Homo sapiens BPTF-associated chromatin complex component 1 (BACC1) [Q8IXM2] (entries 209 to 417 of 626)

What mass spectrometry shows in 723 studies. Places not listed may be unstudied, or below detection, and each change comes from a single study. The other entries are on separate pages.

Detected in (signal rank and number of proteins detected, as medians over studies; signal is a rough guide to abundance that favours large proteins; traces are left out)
- cortical plate | no. 1600 of 2600 (1 study)
- HUVEC | no. 2800 of 7500 (4 studies, 2300 to 3700)
- umbilical vein endothelial cells | no. 2400 of 5900 (3 studies, 1500 to 3400)
- HEK293A cells | no. 2100 of 4400 (1 study)
- HGEK-16 gingival keratinocytes | no. 1800 of 3100 (1 study)
- placenta | no. 1600 of 2500 (1 study)
- CD8+ T cell clones | no. 1700 of 2800 (1 study)
- THP-1 cells (Homo sapiens with Mycobacterium marinum) | no. 1800 of 3100 (1 study)
- podocytes | no. 1600 of 2400 (1 study)
- luminal progenitor cells | no. 2500 of 5800 (1 study)
- liver sinusoidal endothelial cells | no. 2700 of 6800 (1 study)
- H441 cells | no. 2900 of 7700 (2 studies, 2800 to 3000)
- breast | no. 2800 of 7300 (1 study)
- iPSC-derived retinal pigment epithelium | no. 2900 of 7600 (1 study)
- RPTEC/TERT1 cells | no. 1900 of 3300 (2 studies, 1400 to 2500)
- liver endothelial cells | no. 3100 of 8400 (1 study)
- soleus muscle | no. 2600 of 5800 (1 study)
- iPSC-derived macrophages | no. 2800 of 7200 (2 studies, 1900 to 3800)
- jejunal mucosa | no. 2700 of 6400 (1 study)
- intrahepatic cholangiocarcinoma cell lines | no. 1700 of 2700 (1 study)
- stem cell-derived cardiomyocyte aggregates | no. 2100 of 4000 (1 study)
- HepG2 cells | no. 2900 of 7400 (14 studies, middle half 2600 to 3800)
- brain | no. 2700 of 6300 (1 study)
- SCC-25 cells | no. 1900 of 3300 (1 study)
- SK-N-BE(2)-C cells | no. 2300 of 4700 (1 study)
- HMC3 cells | no. 3100 of 8100 (2 studies, 1400 to 4700)
- bronchoalveolar lavage fluid | no. 2300 of 4600 (1 study)
- monocyte-derived macrophages | no. 2600 of 5800 (5 studies, 1100 to 3500)
- dermal fibroblasts | no. 2600 of 5800 (5 studies, 1300 to 3700)
- lung | no. 2000 of 3400 (5 studies, 1600 to 4200)
- H460 cells | no. 1900 of 3000 (1 study)
- placental villi (Homo sapiens with Zika virus) | no. 1900 of 3200 (1 study)
- aortic endothelial cells | no. 3200 of 8600 (1 study)
- cardiac endothelial cells | no. 3200 of 8400 (1 study)
- 2102Ep cells | no. 1900 of 3200 (1 study)
- MDA-MB-231 cells | no. 2500 of 5400 (22 studies, middle half 2000 to 3000)
- fibroblasts | no. 2700 of 6000 (4 studies, 1300 to 4200)
- kidney tubules | no. 2400 of 5000 (1 study)
- diffuse intrinsic pontine glioma cells | no. 2000 of 3300 (1 study)
- AC16 cells | no. 2800 of 6500 (2 studies, 1900 to 3700)
- Jurkat cells | no. 2800 of 6300 (16 studies, middle half 1800 to 3100)
- RS4;11 cells | no. 2700 of 5800 (1 study)
- myotubes | no. 2400 of 4800 (1 study)
- bone marrow plasma cells | no. 2200 of 3900 (1 study)
- pancreas | no. 2800 of 6300 (2 studies, 1700 to 3800)
- HEK293T cells | no. 2700 of 5800 (31 studies, middle half 1800 to 3100)
- THP-1 cells | no. 2500 of 5100 (9 studies, middle half 2200 to 3100)
- RC-K8 cells | no. 3100 of 7800 (1 study)
- iPSC-derived neuronal cells | no. 3100 of 7600 (1 study)
- BEAS-2B cells | no. 2500 of 5100 (2 studies, 1700 to 3400)
- OVCAR-8 cells | no. 2700 of 6000 (1 study)
- THP-1 cells (Homo sapiens with Semliki Forest virus) | no. 2500 of 4900 (1 study)
- A549 cells | no. 2900 of 6700 (20 studies, middle half 2600 to 3800)
- esophagus | no. 2400 of 4600 (4 studies, 1500 to 3900)
- HL-60 cells | no. 2600 of 5400 (3 studies, 1400 to 3800)
- BE(2)-C cells | no. 3100 of 7400 (1 study)
- keratinocytes | no. 2300 of 4200 (2 studies, 2200 to 2400)
- SK-HEP-1 cells | no. 2200 of 3600 (1 study)
- breast tumor | no. 2400 of 4600 (5 studies, 1000 to 3800)
- articular chondrocytes | no. 3000 of 7200 (1 study)
- tumor | no. 2800 of 6200 (1 study)
- induced hepatocytes | no. 2800 of 5900 (1 study)
- intermediate monocytes | no. 2300 of 4100 (1 study)
- LS180 cells | no. 3800 of 11000 (1 study)
- KG-1a cells | no. 2800 of 6000 (1 study)
- skin | no. 2600 of 5000 (4 studies, 1800 to 3000)
- BJ-5ta cells | no. 2900 of 6400 (1 study)
- Panc-1 cells | no. 2900 of 6200 (6 studies, 1300 to 3500)
- RPE-1 cells | no. 2500 of 4600 (1 study)
- WaGa cells (Homo sapiens with Merkel cell polyomavirus) | no. 2400 of 4200 (1 study)
- internal thoracic artery endothelial cells | no. 2000 of 3000 (1 study)
- Panc 10.05 cells | no. 2700 of 5500 (1 study)
- adipose tissue mast cells | no. 2000 of 3000 (1 study)
- LX-2 cells | no. 3100 of 7300 (2 studies, 3000 to 3300)
- NB4 cells | no. 2600 of 4900 (2 studies, 2500 to 2700)
- HT-29 cells | no. 3600 of 9400 (2 studies, 3400 to 3700)
- JeKo-1 cells | no. 2700 of 5500 (1 study)
- PL-21 cells | no. 2800 of 5700 (1 study)
- ChiPS4 cells | no. 2300 of 3900 (1 study)
- jejunal enterocytes | no. 2900 of 6200 (1 study)
- skin mast cells | no. 2000 of 2900 (1 study)
- SUM159PT cells | no. 3100 of 6800 (2 studies, 2700 to 3500)
- Ewing sarcoma xenograft tumors (Homo sapiens with Mus musculus) | no. 2800 of 5600 (1 study)
- MCF10A cells | no. 3200 of 7200 (5 studies, 2100 to 4200)
- KBM-7 cells | no. 3300 of 7500 (1 study)
- colorectal cancer organoids | no. 3000 of 6200 (3 studies, 1800 to 3200)
- VL-17A cells | no. 3000 of 6100 (1 study)
- Kasumi-1 cells | no. 2900 of 5900 (1 study)
- EGI-1 cells | no. 2900 of 5800 (1 study)
- HMy2.C1R cells | no. 3400 of 7700 (1 study)
- iPS cells | no. 2500 of 4300 (3 studies, 2200 to 2700)
- VCaP cells | no. 3000 of 6300 (2 studies, 1900 to 4100)
- aortic valve | no. 2400 of 3800 (1 study)
- brain endothelial cells | no. 3500 of 8500 (1 study)
- synovial membrane | no. 3200 of 7000 (1 study)
- brown adipocytes | no. 2100 of 3100 (1 study)
- embryoid bodies | no. 2600 of 4700 (1 study)
- NCI-H929 cells | no. 3600 of 8500 (1 study)
- SET-2 cells | no. 3000 of 5900 (1 study)
- OCI-AML3 cells | no. 2500 of 4300 (3 studies, 2400 to 2800)
- bone marrow mesenchymal progenitor cells | no. 2300 of 3500 (1 study)
- ML-2 cells | no. 2900 of 5800 (1 study)
- BeWo b30 cells | no. 2500 of 4000 (1 study)
- N/TERT keratinocytes | no. 2700 of 4700 (1 study)
- kidney cortex | no. 2300 of 3600 (2 studies, 370 to 4300)
- oral squamous cell carcinoma | no. 2600 of 4600 (1 study)
- colorectal adenoma | no. 2800 of 5200 (2 studies, 2400 to 3200)
- bone marrow mesenchymal stromal cells | no. 2700 of 4800 (2 studies, 2400 to 3000)
- HBEC3-KT cells | no. 2700 of 4600 (1 study)
- SW620 cells | no. 3200 of 6800 (3 studies, 3200 to 4500)
- MIA PaCa-2 cells | no. 3100 of 6100 (8 studies, middle half 2500 to 4000)
- hepatocytes | no. 2600 of 4500 (1 study)
- UT-7 cells | no. 3000 of 5900 (1 study)
- lung microvascular endothelial cells | no. 2700 of 4600 (1 study)
- blood outgrowth endothelial cells | no. 3600 of 8300 (1 study)
- NBL-S cells | no. 2500 of 3900 (1 study)
- dermal lymphatic endothelial cells | no. 2700 of 4600 (1 study)
- Ramos cells | no. 2900 of 5500 (2 studies, 2200 to 3700)
- melanoma | no. 3400 of 7300 (3 studies, 2400 to 3500)
- epidermis of skin equivalent | no. 2400 of 3700 (1 study)
- MRC-5 cells | no. 2700 of 4700 (2 studies, 1800 to 3600)
- SNU-C5 cells (Homo sapiens with Escherichia coli) | no. 3800 of 9100 (1 study)
- prostate cancer cells | no. 3900 of 9600 (1 study)
- kidney | no. 2400 of 3700 (2 studies, 1800 to 3100)
- ME-1 cells | no. 3000 of 5800 (1 study)
- NB1 cells | no. 3700 of 8300 (2 studies, 3100 to 4200)
- iPSC-derived neurons | no. 3500 of 7400 (4 studies, 1400 to 5600)
- cultured cancer cells | no. 3700 of 8300 (1 study)
- liver | no. 2800 of 4900 (11 studies, middle half 2600 to 3100)
- TT cells | no. 3700 of 8100 (1 study)
- U-87 MG cells | no. 3600 of 7900 (2 studies, 2800 to 4400)
- EA.hy926 cells | no. 3600 of 7900 (2 studies, 3500 to 3700)
- MOLT-4 cells | no. 2900 of 5000 (1 study)
- lung endothelial cells | no. 3800 of 8500 (1 study)
- U937 cells | no. 3000 of 5400 (6 studies, 1400 to 3600)
- enteroids | no. 3200 of 6300 (1 study)
- PNT1A cells | no. 3000 of 5300 (1 study)
- cancer-associated fibroblasts | no. 3400 of 6700 (2 studies, 3100 to 3600)
- Caco-2 cells | no. 3000 of 5200 (3 studies, 1100 to 3500)
- SK-N-BE(2) cells (Homo sapiens with Human alphaherpesvirus 3) | no. 3100 of 5600 (1 study)
- trophectoderm-like cells | no. 3900 of 8600 (1 study)
- low-grade serous ovarian carcinoma cell lines | no. 3100 of 5500 (1 study)
- cancer cell lines | no. 3500 of 6900 (2 studies, 3300 to 3700)
- TEX cells | no. 3400 of 6800 (1 study)
- SIG-M5 cells | no. 3200 of 5800 (1 study)
- HEL cells | no. 3100 of 5500 (1 study)
- Burkitt lymphoma tumor | no. 2900 of 4900 (1 study)
- colon mucosa | no. 2700 of 4200 (1 study)
- aortic smooth muscle cells | no. 3000 of 5300 (1 study)
- MKL-1 cells (Homo sapiens with Merkel cell polyomavirus) | no. 2600 of 3900 (1 study)
- CuFi-5 cells | no. 2600 of 3700 (1 study)
- kidney endothelial cells | no. 3900 of 8500 (1 study)
- pelvis | no. 3100 of 5400 (1 study)
- renal proximal tubular epithelial cells | no. 3400 of 6400 (1 study)
- SW1990 cells | no. 3600 of 7000 (1 study)
- SNU-C5 cells | no. 3800 of 8000 (1 study)
- patient-derived glioblastoma cells | no. 2700 of 4100 (1 study)
- MRC-5 cells (Homo sapiens with Simian adenovirus Y25 with Severe acute respiratory syndrome coronavirus 2) | no. 3300 of 5900 (1 study)
- iPSC-derived neural cells | no. 3900 of 8300 (1 study)
- bone marrow mesenchymal stem cells | no. 3600 of 7100 (1 study)
- Merkel cell carcinoma xenograft tumor (Homo sapiens with Mus musculus) | no. 4400 of 11000 (1 study)
- primary hepatocytes | no. 3100 of 5400 (2 studies, 3000 to 3200)
- ARPE-19 cells | no. 3500 of 6600 (2 studies, 3000 to 4000)
- UM-UC-3 cells | no. 3100 of 5200 (1 study)
- Capan-2 cells | no. 3000 of 4900 (1 study)
- A549 cells (Homo sapiens with Severe acute respiratory syndrome coronavirus 2) | no. 3300 of 6000 (2 studies, 2400 to 4200)
- Hep3B2.1-7 cells | no. 3500 of 6600 (1 study)
- THP-1 macrophages | no. 3200 of 5500 (4 studies, 2000 to 4300)
- MEG-01 cells | no. 3700 of 7300 (2 studies, 2400 to 4900)
- Mono-Mac-6 cells | no. 3300 of 6000 (1 study)
- HCT116 cells | no. 3500 of 6700 (7 studies, 1600 to 5000)
- renal proximal tubular epithelial cells (Homo sapiens with BK polyomavirus) | no. 3500 of 6400 (1 study)
- HaCaT cells (Homo sapiens with Human alphaherpesvirus 1) | no. 3300 of 5800 (1 study)
- vertebra | no. 3300 of 5700 (1 study)
- HFFF-TERT fibroblasts (Homo sapiens with human cytomegalovirus) | no. 3300 of 5800 (1 study)
- MM6 cells | no. 3400 of 5900 (1 study)
- SK-MEL-28 cells | no. 4600 of 11000 (1 study)
- HEL92.1.7 cells | no. 3300 of 5800 (1 study)
- HaCaT cells | no. 3300 of 5800 (5 studies, 1200 to 3700)
- cortical organoids | no. 3300 of 5400 (2 studies, 2900 to 3600)
- LGG275 astrocytoma cells | no. 3200 of 5300 (1 study)
- A549 cells (Homo sapiens with Influenza B virus) | no. 3200 of 5300 (1 study)
- bronchial epithelial cells | no. 3300 of 5500 (1 study)
- left ventricle | no. 3600 of 6700 (2 studies, 3500 to 3800)
- Calu-3 cells (Homo sapiens with Severe acute respiratory syndrome coronavirus 2) | no. 3800 of 7400 (1 study)
- HFF-1 cells | no. 3800 of 7200 (2 studies, 2800 to 4800)
- bronchial epithelial cells (Homo sapiens with Severe acute respiratory syndrome coronavirus 2) | no. 3300 of 5400 (1 study)
- 22Rv1 cells | no. 3400 of 6000 (3 studies, 3200 to 4400)
- KG-1 cells | no. 3500 of 6000 (1 study)
- A549 cells (Homo sapiens with Simian adenovirus Y25 with Severe acute respiratory syndrome coronavirus 2) | no. 3600 of 6400 (1 study)
- HFFF-TERT fibroblasts | no. 3700 of 6900 (2 studies, 3300 to 4100)
- SK-MEL-2 cells | no. 3600 of 6600 (1 study)
- T47D cells | no. 3100 of 4800 (3 studies, 1700 to 3200)
- SW1463 cells | no. 4200 of 8600 (1 study)
- skull | no. 3200 of 5100 (1 study)
- mesenchymal stem cells | no. 3800 of 7200 (2 studies, 3300 to 4400)
- stem cell-derived cerebral organoids | no. 3400 of 5600 (1 study)
- U1 cells (Homo sapiens with Human immunodeficiency virus 1) | no. 3700 of 6400 (1 study)
- HEK293T cells (Homo sapiens with Severe acute respiratory syndrome coronavirus 2) | no. 3300 of 5200 (1 study)
- osteoblasts | no. 3900 of 7100 (1 study)
- NT2-D1 cells | no. 3200 of 5000 (1 study)
- SKM-1 cells | no. 3600 of 6000 (1 study)
- HLE-B3 cells | no. 3200 of 4600 (1 study)
- germinal vesicle oocytes | no. 3600 of 6000 (1 study)
- LNCaP cells | no. 4000 of 7600 (2 studies, 3900 to 4200)
- HFFF-TERT fibroblasts (Homo sapiens with Vaccinia virus) | no. 3900 of 6900 (2 studies, 3300 to 4400)
- bile duct | no. 3200 of 4600 (1 study)
- KYSE-270 cells | no. 4300 of 8300 (1 study)
- high-grade glioma | no. 3200 of 4600 (1 study)